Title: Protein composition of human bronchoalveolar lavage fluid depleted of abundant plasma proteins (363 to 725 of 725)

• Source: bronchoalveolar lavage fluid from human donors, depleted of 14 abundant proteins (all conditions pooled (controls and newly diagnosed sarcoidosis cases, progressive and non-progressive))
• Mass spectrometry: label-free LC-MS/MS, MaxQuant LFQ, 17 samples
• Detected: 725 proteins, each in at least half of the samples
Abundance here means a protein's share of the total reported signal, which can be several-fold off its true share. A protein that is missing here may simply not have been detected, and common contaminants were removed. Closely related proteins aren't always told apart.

Target of Nesh-SH3 (ABI3BP): 110 ppm; Protein FAM3B (FAM3B): 110 ppm, found in 16 of 17; Ubiquitin-fold modifier-conjugating enzyme 1 (UFC1): 110 ppm, found in 13 of 17; F-actin-capping protein subunit alpha-1 (CAPZA1): 110 ppm; Queuosine 5'-phosphate N-glycosylase/hydrolase (QNG1): 110 ppm; Interleukin-1 receptor accessory protein (IL1RAP): 110 ppm; Alpha-1-acid glycoprotein 1 (ORM1): 110 ppm, found in 16 of 17; Plasminogen (PLG): 110 ppm.
Glypican-1 (GPC1): 110 ppm; Low affinity immunoglobulin gamma Fc region receptor II-a (FCGR2A/FCGR2C): 110 ppm; Glutathione S-transferase A1 (GSTA1): 110 ppm; C-reactive protein (CRP): 110 ppm; Basement membrane-specific heparan sulfate proteoglycan core protein (HSPG2): 110 ppm; Leucine-rich repeat neuronal protein 4 (LRRN4): 110 ppm; Aminopeptidase N (ANPEP): 110 ppm; Collagen alpha-3(VI) chain (COL6A3): 110 ppm, found in 16 of 17.
Complement C2 (C2): 110 ppm, found in 15 of 17; 5'-3' exonuclease PLD3 (PLD3): 100 ppm; Catalase (CAT): 100 ppm; Thioredoxin-like protein 1 (TXNL1): 100 ppm; IST1 homolog (IST1): 100 ppm; UDP-GlcNAc:betaGal beta-1,3-N-acetylglucosaminyltransferase 8 (B3GNT8): 100 ppm, found in 16 of 17; Immunoglobulin heavy variable 3-74 (IGHV3-74): 100 ppm; Transmembrane channel-like protein (TMC4): 100 ppm.
DNA damage-binding protein 1 (DDB1): 100 ppm; Complement C1r subcomponent-like protein (C1RL): 100 ppm; Isochorismatase domain-containing protein 1 (ISOC1): 99 ppm; Peroxiredoxin-2 (PRDX2): 99 ppm; Chitinase-3-like protein 2 (CHI3L2): 98 ppm, found in 16 of 17; 3-mercaptopyruvate sulfurtransferase (MPST): 96 ppm, found in 16 of 17; Protein S100-A9 (S100A9): 95 ppm; Adhesion G protein-coupled receptor F5 (ADGRF5): 95 ppm.
Thioredoxin (TXN): 95 ppm; Dopamine beta-hydroxylase (DBH): 94 ppm, found in 14 of 17; Biliverdin reductase A (BLVRA): 93 ppm; Annexin A11 (ANXA11): 93 ppm, found in 16 of 17; Ficolin-3 (FCN3): 93 ppm; Immunoglobulin kappa variable 1-33 (IGKV1-33/IGKV1D-33): 92 ppm; Antileukoproteinase (SLPI): 92 ppm, found in 15 of 17; HLA class I histocompatibility antigen, A alpha chain (HLA-A): 92 ppm.
Complement C4-B (C4B): 91 ppm, found in 16 of 17; Specifically androgen-regulated gene protein (SARG): 90 ppm, found in 16 of 17; Protein FAM3C (FAM3C): 90 ppm, found in 16 of 17; Cysteine-rich secretory protein 3 (CRISP3): 89 ppm; Nicotinate phosphoribosyltransferase (NAPRT): 89 ppm; Ras-related protein R-Ras (RRAS): 88 ppm, found in 16 of 17; Peptidyl-prolyl cis-trans isomerase FKBP1A (FKBP1A): 88 ppm, found in 15 of 17; Annexin A6 (ANXA6): 88 ppm.
Beta-microseminoprotein (MSMB): 87 ppm; Hepatocyte growth factor activator serine protease (HGFAC): 86 ppm; Apolipoprotein B-100 (APOB): 86 ppm, found in 16 of 17; Cell division control protein 42 homolog (CDC42): 86 ppm; Cadherin-1 (CDH1): 86 ppm; MYG1 exonuclease (MYG1): 85 ppm; Destrin (DSTN): 84 ppm, found in 14 of 17; Histone H2B type 1-J (H2BC11/H2BC12L/H2BC4/…): 83 ppm.
Ras-related protein Rap-1A (RAP1A): 82 ppm, found in 16 of 17; Immunoglobulin heavy constant gamma 4 (IGHG4): 82 ppm, found in 16 of 17; Beta-1,4-glucuronyltransferase 1 (B4GAT1): 82 ppm; BAR/IMD domain-containing adapter protein 2 (BAIAP2): 82 ppm, found in 16 of 17; Transgelin-2 (TAGLN2): 81 ppm; UTP--glucose-1-phosphate uridylyltransferase (UGP2): 81 ppm; NIF3-like protein 1 (NIF3L1): 81 ppm, found in 16 of 17; Vasorin (VASN): 81 ppm.
Lysosomal alpha-mannosidase (MAN2B1): 80 ppm; Heat shock protein HSP 90-beta (HSP90AB1): 79 ppm; Superoxide dismutase [Mn], mitochondrial (SOD2): 78 ppm; Anterior gradient protein 2 homolog (AGR2): 78 ppm; Myeloid-derived growth factor (MYDGF): 77 ppm, found in 14 of 17; Guanine nucleotide-binding protein G(I)/G(S)/G(T) subunit beta-1 (GNB1): 77 ppm, found in 15 of 17; Multiple epidermal growth factor-like domains protein 8 (MEGF8): 77 ppm; Procathepsin L (CTSL): 77 ppm.
Creatine kinase B-type (CKB): 77 ppm, found in 16 of 17; Neural cell adhesion molecule L1-like protein (CHL1): 74 ppm; Calreticulin (CALR): 74 ppm; Ras GTPase-activating-like protein IQGAP1 (IQGAP1): 72 ppm; NADH-cytochrome b5 reductase 2 (CYB5R2): 72 ppm, found in 16 of 17; Immunoglobulin heavy variable 4-59 (IGHV4-59/IGHV4-38-2/IGHV4-30-4/…): 71 ppm; Complement C1r subcomponent (C1R): 71 ppm, found in 16 of 17; Growth factor receptor-bound protein 2 (GRB2): 71 ppm.
Endoplasmic reticulum aminopeptidase 1 (ERAP1): 69 ppm, found in 16 of 17; NADP-dependent malic enzyme (ME1): 69 ppm; Calpastatin (CAST): 69 ppm; Epidermal growth factor receptor kinase substrate 8 (EPS8): 69 ppm; Peroxiredoxin-6 (PRDX6): 68 ppm; Vitronectin (VTN): 68 ppm, found in 16 of 17; Di-N-acetylchitobiase (CTBS): 68 ppm, found in 16 of 17; Citrate synthase, mitochondrial (CS): 67 ppm, found in 16 of 17.
Golgi-associated plant pathogenesis-related protein 1 (GLIPR2): 67 ppm, found in 13 of 17; Leukocyte surface antigen CD47 (CD47): 67 ppm, found in 16 of 17; Sorbitol dehydrogenase (SORD): 67 ppm; Cartilage oligomeric matrix protein (COMP): 67 ppm, found in 16 of 17; Serine/threonine-protein phosphatase 2A activator (PTPA): 67 ppm, found in 13 of 17; Cytochrome c (CYCS): 66 ppm, found in 16 of 17; Transferrin receptor protein 1 (TFRC): 66 ppm, found in 15 of 17; Beta-glucuronidase (GUSB): 66 ppm, found in 14 of 17.
Glutathione hydrolase 1 proenzyme (GGT1/GGT3P/GGT2P): 66 ppm, found in 13 of 17; Tropomyosin alpha-4 chain (TPM4): 65 ppm, found in 12 of 17; Heme-binding protein 2 (HEBP2): 65 ppm, found in 15 of 17; Clathrin heavy chain 1 (CLTC): 64 ppm, found in 16 of 17; Adenylyl cyclase-associated protein 1 (CAP1): 64 ppm, found in 11 of 17; Matrix metalloproteinase-9 (MMP9): 64 ppm; Integrin beta-2 (ITGB2): 64 ppm; UPF0764 protein C16orf89 (C16orf89): 64 ppm.
Eukaryotic translation initiation factor 6 (EIF6): 62 ppm; Voltage-dependent calcium channel subunit alpha-2/delta-2 (CACNA2D2): 60 ppm, found in 16 of 17; Epithelial discoidin domain-containing receptor 1 (DDR1): 60 ppm, found in 15 of 17; Integrin beta-1 (ITGB1): 60 ppm; Cytosol aminopeptidase (LAP3): 60 ppm; Acyl-coenzyme A thioesterase 1 (ACOT1/ACOT2): 60 ppm, found in 14 of 17; Proteasome subunit beta type-8 (PSMB8): 59 ppm, found in 15 of 17; Glutamine synthetase (GLUL): 58 ppm, found in 16 of 17.
Inter-alpha-trypsin inhibitor heavy chain H3 (ITIH3): 58 ppm, found in 16 of 17; Gamma-glutamyl hydrolase (GGH): 58 ppm, found in 15 of 17; BRO1 domain-containing protein BROX (BROX): 58 ppm, found in 14 of 17; Alkaline phosphatase, germ cell type (ALPG/ALPP): 57 ppm, found in 15 of 17; Tissue alpha-L-fucosidase (FUCA1): 56 ppm; G-protein coupled receptor family C group 5 member C (GPRC5C): 56 ppm; Transitional endoplasmic reticulum ATPase (VCP): 56 ppm, found in 16 of 17; Alpha-mannosidase 2x (MAN2A2): 56 ppm, found in 16 of 17.
Collagen alpha-1(IV) chain (COL4A1): 55 ppm; Heat shock 70 kDa protein 4 (HSPA4): 55 ppm; Dehydrogenase/reductase SDR family member 6 (BDH2): 55 ppm, found in 15 of 17; Immunoglobulin kappa variable 1-27 (IGKV1-27/IGKV1-8/IGKV1-9): 55 ppm; Quinone oxidoreductase (CRYZ): 55 ppm; Bleomycin hydrolase (BLMH): 54 ppm, found in 15 of 17; Glyoxylate reductase/hydroxypyruvate reductase (GRHPR): 54 ppm, found in 12 of 17; Reticulon-4 receptor (RTN4R): 54 ppm, found in 16 of 17.
Elongation factor 2 (EEF2): 54 ppm, found in 16 of 17; Guanine nucleotide-binding protein subunit alpha-11 (GNA11/GNA14): 53 ppm; Complement component C8 gamma chain (C8G): 53 ppm; N(4)-(beta-N-acetylglucosaminyl)-L-asparaginase (AGA): 53 ppm; Phospholysine phosphohistidine inorganic pyrophosphate phosphatase (LHPP): 53 ppm, found in 13 of 17; ADP-ribosylhydrolase ARH3 (ADPRS): 52 ppm, found in 15 of 17; Macrophage colony-stimulating factor 1 receptor (CSF1R): 52 ppm, found in 16 of 17; C4b-binding protein alpha chain (C4BPA): 51 ppm.
Paired immunoglobulin-like type 2 receptor alpha (PILRA): 51 ppm, found in 15 of 17; Insulin-like growth factor-binding protein 7 (IGFBP7): 51 ppm, found in 15 of 17; Tumor susceptibility gene 101 protein (TSG101): 51 ppm; Apoptosis-associated speck-like protein containing a CARD (PYCARD): 50 ppm, found in 16 of 17; Guanine nucleotide-binding protein G(I)/G(S)/G(T) subunit beta-2 (GNB2/GNB4): 50 ppm, found in 16 of 17; Arylsulfatase A (ARSA): 49 ppm, found in 15 of 17; Sialate O-acetylesterase (SIAE): 49 ppm, found in 14 of 17; Discoidin, CUB and LCCL domain-containing protein 2 (DCBLD2): 49 ppm, found in 15 of 17.
Proteasome subunit beta type-3 (PSMB3): 49 ppm, found in 15 of 17; Glutathione S-transferase Mu 2 (GSTM2): 48 ppm, found in 15 of 17; EH domain-containing protein 2 (EHD2): 48 ppm, found in 16 of 17; Immunoglobulin lambda variable 1-47 (IGLV1-47/IGLV1-44): 47 ppm, found in 13 of 17; Serum paraoxonase/arylesterase 1 (PON1): 47 ppm, found in 16 of 17; EH domain-containing protein 1 (EHD1/EHD3): 47 ppm, found in 16 of 17; Sialic acid-binding Ig-like lectin 14 (SIGLEC14): 47 ppm, found in 15 of 17; Sodium/potassium-transporting ATPase subunit alpha-1 (ATP1A1/ATP1A3): 47 ppm.
Immunoglobulin kappa variable 2-24 (IGKV2-24/IGKV2D-24): 47 ppm; Tubulin-specific chaperone A (TBCA): 46 ppm, found in 14 of 17; Phosphoserine phosphatase (PSPH): 46 ppm, found in 15 of 17; Annexin A8-like protein 1 (ANXA8L1/ANXA8): 45 ppm, found in 16 of 17; Annexin A7 (ANXA7): 45 ppm, found in 16 of 17; Phosphopentomutase (PGM2): 45 ppm, found in 16 of 17; Plasma alpha-L-fucosidase (FUCA2): 45 ppm, found in 12 of 17; 5-hydroxymethyl-dUMP N-hydrolase (DNPH1): 45 ppm.
Cell adhesion molecule 4 (CADM4): 45 ppm, found in 14 of 17; Membrane cofactor protein (CD46): 44 ppm, found in 10 of 17; Cation-independent mannose-6-phosphate receptor (IGF2R): 44 ppm, found in 16 of 17; Caveolin-3 (CAV3/CAV1): 44 ppm; Amine oxidase [copper-containing] 3 (AOC3): 44 ppm; Histidine-rich glycoprotein (HRG): 43 ppm; Histone H4 (H4C1): 43 ppm; N-sulphoglucosamine sulphohydrolase (SGSH): 43 ppm.
Protein-glutamine gamma-glutamyltransferase 2 (TGM2): 43 ppm, found in 13 of 17; Transforming protein RhoA (RHOA/RHOC): 43 ppm; Adenosine kinase (ADK): 43 ppm; Tripeptidyl-peptidase 1 (TPP1): 43 ppm, found in 16 of 17; Proteasome subunit beta type-7 (PSMB7): 43 ppm, found in 10 of 17; GTP cyclohydrolase 1 feedback regulatory protein (GCHFR): 43 ppm, found in 16 of 17; Arrestin domain-containing protein 1 (ARRDC1): 42 ppm, found in 16 of 17; Kallistatin (SERPINA4): 42 ppm, found in 15 of 17.
CD151 antigen (CD151): 42 ppm, found in 12 of 17; Arginase-1 (ARG1): 42 ppm; Glia maturation factor gamma (GMFG): 42 ppm, found in 14 of 17; Immunoglobulin heavy constant alpha 2 (IGHA2): 42 ppm, found in 13 of 17; Glutamate-rich protein 3 (ERICH3): 42 ppm, found in 16 of 17; Cholinesterase (BCHE): 42 ppm, found in 13 of 17; Amino acid transporter heavy chain SLC3A2 (SLC3A2): 41 ppm; Unconventional myosin-Ic (MYO1C): 41 ppm.
Neutrophil defensin 3 (DEFA3/DEFA1): 41 ppm; Peptidyl-glycine alpha-amidating monooxygenase (PAM): 41 ppm, found in 13 of 17; Malate dehydrogenase, mitochondrial (MDH2): 41 ppm, found in 16 of 17; Phosphoribosylformylglycinamidine synthase (PFAS): 41 ppm, found in 14 of 17; Poly(rC)-binding protein 1 (PCBP1): 41 ppm, found in 16 of 17; 5'-nucleotidase (NT5E): 41 ppm; Prolyl endopeptidase (PREP): 41 ppm, found in 16 of 17; Calpain-1 catalytic subunit (CAPN1): 40 ppm, found in 14 of 17.
Delta(3,5)-Delta(2,4)-dienoyl-CoA isomerase, mitochondrial (ECH1): 40 ppm, found in 16 of 17; Peptidyl-prolyl cis-trans isomerase-like 1 (PPIL1): 40 ppm, found in 14 of 17; Ras-related protein Rab-8A (RAB8A): 40 ppm; Carboxypeptidase Q (CPQ): 40 ppm, found in 16 of 17; 14 kDa phosphohistidine phosphatase (PHPT1): 40 ppm, found in 13 of 17; Vacuolar protein sorting-associated protein 4B (VPS4B): 40 ppm, found in 15 of 17; Complement component C8 alpha chain (C8A): 40 ppm, found in 16 of 17; Delta-aminolevulinic acid dehydratase (ALAD): 39 ppm, found in 16 of 17.
Ribokinase (RBKS): 39 ppm, found in 16 of 17; Versican core protein (VCAN): 39 ppm, found in 14 of 17; Syntaxin-binding protein 2 (STXBP2): 39 ppm, found in 14 of 17; Sex hormone-binding globulin (SHBG): 39 ppm; Prostaglandin E synthase 3 (PTGES3): 39 ppm, found in 12 of 17; F-actin-capping protein subunit alpha-2 (CAPZA2): 39 ppm, found in 16 of 17; Lipolysis-stimulated lipoprotein receptor (LSR): 39 ppm, found in 16 of 17; Uridine diphosphate glucose pyrophosphatase NUDT14 (NUDT14): 38 ppm, found in 13 of 17.
Autotaxin (ENPP2): 38 ppm, found in 16 of 17; Programmed cell death 1 ligand 2 (PDCD1LG2): 38 ppm; Receptor-type tyrosine-protein phosphatase gamma (PTPRG): 38 ppm, found in 16 of 17; 3-hydroxyisobutyrate dehydrogenase, mitochondrial (HIBADH): 38 ppm, found in 9 of 17; Flavin reductase (NADPH) (BLVRB): 38 ppm, found in 12 of 17; Eukaryotic initiation factor 4A-I (EIF4A1): 38 ppm, found in 12 of 17; HLA class II histocompatibility antigen, DP beta 1 chain (HLA-DPB1): 38 ppm, found in 13 of 17; Plexin-B2 (PLXNB2): 38 ppm, found in 16 of 17.
Copine-3 (CPNE3): 37 ppm, found in 14 of 17; Histone H2A type 2-C (H2AC20/H2AC4/H2AC11/…): 37 ppm, found in 15 of 17; Golgi membrane protein 1 (GOLM1): 37 ppm, found in 9 of 17; Ephrin type-B receptor 4 (EPHB4): 37 ppm; Alcohol dehydrogenase 1C (ADH1C/ADH1B/ADH1A): 37 ppm, found in 15 of 17; CD5 antigen-like (CD5L): 36 ppm, found in 9 of 17; FRAS1-related extracellular matrix protein 2 (FREM2): 36 ppm, found in 12 of 17; Sodium-dependent phosphate transport protein 2B (SLC34A2): 36 ppm, found in 14 of 17.
Ig-like domain-containing protein (A0A0G2JRQ6): 36 ppm, found in 11 of 17; Hexokinase-3 (HK3): 35 ppm, found in 16 of 17; Tenascin-X (TNXB): 35 ppm, found in 12 of 17; Charged multivesicular body protein 1b (CHMP1B): 35 ppm, found in 15 of 17; Sepiapterin reductase (SPR): 35 ppm, found in 16 of 17; Metalloreductase STEAP4 (STEAP4): 35 ppm, found in 15 of 17; Ubiquitin-conjugating enzyme E2 N (UBE2N/UBE2NL): 34 ppm, found in 15 of 17; N-acetyl-D-glucosamine kinase (NAGK): 34 ppm, found in 16 of 17.
Omega-amidase NIT2 (NIT2): 33 ppm, found in 13 of 17; Aconitate hydratase, mitochondrial (ACO2): 33 ppm, found in 16 of 17; Na(+)/H(+) exchange regulatory cofactor NHE-RF1 (NHERF1): 33 ppm; Vascular cell adhesion protein 1 (VCAM1): 33 ppm, found in 14 of 17; Collagen alpha-2(IV) chain (COL4A2): 33 ppm, found in 14 of 17; Immunoglobulin heavy variable 1-18 (IGHV1-18): 32 ppm, found in 16 of 17; Immunoglobulin superfamily member 2 (CD101): 32 ppm, found in 16 of 17; Prostaglandin reductase 1 (PTGR1): 32 ppm, found in 11 of 17.
Ras-related protein Rab-7a (RAB7A): 32 ppm; Galectin-10 (CLC): 31 ppm, found in 9 of 17; 5-phosphohydroxy-L-lysine phospho-lyase (PHYKPL): 31 ppm, found in 14 of 17; Cell surface glycoprotein MUC18 (MCAM): 31 ppm, found in 15 of 17; Uroporphyrinogen decarboxylase (UROD): 31 ppm, found in 12 of 17; Choline transporter-like protein 4 (SLC44A4): 30 ppm, found in 12 of 17; Thimet oligopeptidase (THOP1): 29 ppm, found in 13 of 17; 3'(2'),5'-bisphosphate nucleotidase 1 (BPNT1): 29 ppm, found in 10 of 17.
Carboxypeptidase M (CPM): 29 ppm, found in 16 of 17; Chloride intracellular channel protein 3 (CLIC3): 29 ppm, found in 16 of 17; Putative hydrolase DDAH2 (DDAH2): 29 ppm, found in 16 of 17; Limbic system-associated membrane protein (LSAMP): 29 ppm, found in 11 of 17; Neuronal membrane glycoprotein M6-a (GPM6A): 29 ppm, found in 13 of 17; Glutathione S-transferase LANCL1 (LANCL1): 28 ppm, found in 12 of 17; S-adenosylmethionine synthase isoform type-2 (MAT2A): 28 ppm, found in 13 of 17; Secretoglobin family 3A member 1 (SCGB3A1): 27 ppm, found in 14 of 17.
Nectin-4 (NECTIN4): 27 ppm, found in 14 of 17; Galectin-9 (LGALS9/LGALS9C/LGALS9B): 26 ppm, found in 14 of 17; N-acetylglucosamine-1-phosphodiester alpha-N-acetylglucosaminidase (NAGPA): 26 ppm; Tyrosine-protein kinase Yes (YES1): 26 ppm, found in 11 of 17; Follistatin-related protein 3 (FSTL3): 26 ppm, found in 11 of 17; L-selectin (SELL): 26 ppm, found in 15 of 17; Claudin-18 (CLDN18): 26 ppm, found in 15 of 17; Plasma kallikrein (KLKB1): 26 ppm, found in 13 of 17.
Phosphatidylcholine-sterol acyltransferase (LCAT): 26 ppm, found in 14 of 17; Junction plakoglobin (JUP): 25 ppm, found in 16 of 17; Dihydropyrimidine dehydrogenase [NADP(+)] (DPYD): 25 ppm, found in 13 of 17; Secernin-2 (SCRN2): 25 ppm, found in 12 of 17; Na(+)/H(+) exchange regulatory cofactor NHE-RF2 (NHERF2): 25 ppm, found in 16 of 17; Phospholipid scramblase 3 (PLSCR3): 24 ppm, found in 15 of 17; Protein S100-A4 (S100A4): 24 ppm, found in 15 of 17; Alpha-galactosidase A (GLA): 24 ppm, found in 14 of 17.
Glucosidase 2 subunit beta (PRKCSH): 24 ppm, found in 16 of 17; Endoplasmic reticulum resident protein 29 (ERP29): 23 ppm; GTP-binding nuclear protein Ran (RAN): 23 ppm, found in 10 of 17; Heat shock protein beta-1 (HSPB1): 23 ppm, found in 16 of 17; Aldo-keto reductase family 1 member B10 (AKR1B10): 23 ppm, found in 16 of 17; Endoplasmin (HSP90B1): 23 ppm, found in 15 of 17; Myoferlin (MYOF): 22 ppm, found in 12 of 17; Uncharacterized protein C11orf52 (C11orf52): 22 ppm, found in 16 of 17.
Fibulin-1 (FBLN1): 22 ppm, found in 15 of 17; Calcium and integrin-binding protein 1 (CIB1): 22 ppm, found in 9 of 17; Trans-Golgi network integral membrane protein 2 (TGOLN2): 22 ppm; Vacuolar protein sorting-associated protein 4A (VPS4A): 22 ppm, found in 11 of 17; 1,4-alpha-glucan-branching enzyme (GBE1): 22 ppm, found in 12 of 17; Aspartate aminotransferase, mitochondrial (GOT2): 22 ppm, found in 12 of 17; N-acetyllactosaminide beta-1,3-N-acetylglucosaminyltransferase 2 (B3GNT2): 22 ppm, found in 12 of 17; Neutral alpha-glucosidase AB (GANAB): 22 ppm, found in 15 of 17.
Calpain-2 catalytic subunit (CAPN2): 21 ppm, found in 10 of 17; D-dopachrome decarboxylase (DDT/DDTL): 21 ppm, found in 13 of 17; Aldo-keto reductase family 1 member C3 (AKR1C3/AKR1C4): 21 ppm, found in 10 of 17; T-complex protein 1 subunit theta (CCT8): 21 ppm, found in 13 of 17; Collagen alpha-1(VI) chain (COL6A1): 21 ppm, found in 16 of 17; Beta-galactosidase (GLB1): 21 ppm, found in 13 of 17; Nucleophosmin (NPM1): 21 ppm, found in 9 of 17; NSFL1 cofactor p47 (NSFL1C): 21 ppm, found in 13 of 17.
Thiamine pyrophosphokinase 1 (TPK1): 21 ppm, found in 10 of 17; Transmembrane protease serine 2 (TMPRSS2): 20 ppm, found in 9 of 17; Myeloperoxidase (MPO): 20 ppm, found in 14 of 17; LIM and SH3 domain protein 1 (LASP1): 20 ppm, found in 12 of 17; Glypican-4 (GPC4): 20 ppm, found in 11 of 17; Tyrosine-protein kinase Lyn (LYN): 20 ppm, found in 11 of 17; UMP-CMP kinase (CMPK1): 19 ppm, found in 12 of 17; Agrin (AGRN): 19 ppm, found in 11 of 17.
Eukaryotic initiation factor 4A-II (EIF4A2): 19 ppm, found in 10 of 17; Tenascin (TNC): 19 ppm, found in 14 of 17; Immunoglobulin heavy constant delta (IGHD): 19 ppm, found in 9 of 17; Beta-Ala-His dipeptidase (CNDP1): 18 ppm, found in 11 of 17; Bisphosphoglycerate mutase (BPGM): 18 ppm, found in 12 of 17; Bifunctional purine biosynthesis protein ATIC (ATIC): 18 ppm, found in 15 of 17; Triggering receptor expressed on myeloid cells 1 (TREM1): 18 ppm, found in 9 of 17; Proteoglycan 4 (PRG4): 18 ppm, found in 14 of 17.
Elongation factor 1-gamma (EEF1G): 18 ppm, found in 11 of 17; Alpha-aminoadipic semialdehyde dehydrogenase (ALDH7A1): 17 ppm, found in 11 of 17; Epidermal growth factor receptor kinase substrate 8-like protein 1 (EPS8L1): 17 ppm, found in 11 of 17; Platelet glycoprotein Ib alpha chain (GP1BA): 17 ppm, found in 12 of 17; CYFIP-related Rac1 interactor B (CYRIB): 17 ppm, found in 11 of 17; Hexokinase-1 (HK1): 17 ppm, found in 13 of 17; Obg-like ATPase 1 (OLA1): 16 ppm, found in 14 of 17; Plasma serine protease inhibitor (SERPINA5): 16 ppm, found in 12 of 17.
NEDD8-activating enzyme E1 catalytic subunit (UBA3): 16 ppm, found in 9 of 17; Desmocollin-2 (DSC2): 16 ppm, found in 12 of 17; Complement component C8 beta chain (C8B): 16 ppm, found in 13 of 17; Actin-related protein 2/3 complex subunit 4 (ARPC4): 16 ppm, found in 12 of 17; Proteasome subunit beta type-5 (PSMB5): 16 ppm, found in 9 of 17; Beta-mannosidase (MANBA): 16 ppm, found in 11 of 17; Desmoplakin (DSP): 16 ppm, found in 12 of 17; Unconventional myosin-Ib (MYO1B): 15 ppm, found in 9 of 17.
Ubiquitin carboxyl-terminal hydrolase isozyme L1 (UCHL1): 15 ppm, found in 9 of 17; Vesicular integral-membrane protein VIP36 (LMAN2): 15 ppm, found in 12 of 17; Low molecular weight phosphotyrosine protein phosphatase (ACP1): 14 ppm, found in 10 of 17; Nucleobindin-1 (NUCB1): 14 ppm, found in 9 of 17; Cytoplasmic FMR1-interacting protein 1 (CYFIP1/CYFIP2): 14 ppm, found in 12 of 17; Endonuclease domain-containing 1 protein (ENDOD1): 14 ppm, found in 12 of 17; Chondroitin sulfate proteoglycan 4 (CSPG4): 14 ppm, found in 10 of 17; Glucose-6-phosphate 1-dehydrogenase (G6PD): 13 ppm, found in 11 of 17.
Thyrotropin-releasing hormone-degrading ectoenzyme (TRHDE): 13 ppm, found in 10 of 17; HLA class II histocompatibility antigen, DQ beta 1 chain (HLA-DQB1): 13 ppm, found in 10 of 17; Integrin alpha-3 (ITGA3): 13 ppm, found in 9 of 17; Glutaredoxin-1 (GLRX): 13 ppm, found in 10 of 17; Syntaxin-7 (STX7): 13 ppm, found in 11 of 17; Small ribosomal subunit protein eS10 (RPS10): 13 ppm, found in 10 of 17; Enoyl-CoA delta isomerase 1, mitochondrial (ECI1): 12 ppm, found in 12 of 17; 60 kDa heat shock protein, mitochondrial (HSPD1): 12 ppm, found in 10 of 17.
Thioredoxin domain-containing protein 5 (TXNDC5): 11 ppm, found in 11 of 17; Serpin B9 (SERPINB9): 11 ppm, found in 11 of 17; Progranulin (GRN): 11 ppm, found in 9 of 17; Ras-related protein Rab-10 (RAB10): 11 ppm, found in 11 of 17; Peptidyl-prolyl cis-trans isomerase H (PPIH): 10 ppm, found in 11 of 17; Immunoglobulin superfamily member 8 (IGSF8): 10 ppm, found in 10 of 17; Cathelicidin antimicrobial peptide (CAMP): 9.9 ppm, found in 11 of 17; Purine nucleoside phosphorylase (PNP): 9.8 ppm, found in 10 of 17.
Solute carrier family 2, facilitated glucose transporter member 3 (SLC2A3/SLC2A14): 9.8 ppm, found in 12 of 17; Vimentin (VIM): 9.7 ppm, found in 9 of 17; Splicing factor, proline- and glutamine-rich (SFPQ): 9.7 ppm, found in 9 of 17; Cadherin-13 (CDH13): 9.5 ppm, found in 9 of 17; Cystatin-S (CST4/CST2): 9.3 ppm, found in 9 of 17; Ribonuclease pancreatic (RNASE1): 8.2 ppm, found in 14 of 17; Ras-related protein Rab-22A (RAB22A/RAB31): 8.1 ppm, found in 10 of 17; Keratin, type II cytoskeletal 7 (KRT7): 7.3 ppm, found in 9 of 17.
Unconventional myosin-Id (MYO1D): 7 ppm, found in 9 of 17; Excitatory amino acid transporter 3 (SLC1A1): 4.7 ppm, found in 9 of 17; Complement component 1 Q subcomponent-binding protein, mitochondrial (C1QBP): 4 ppm, found in 9 of 17.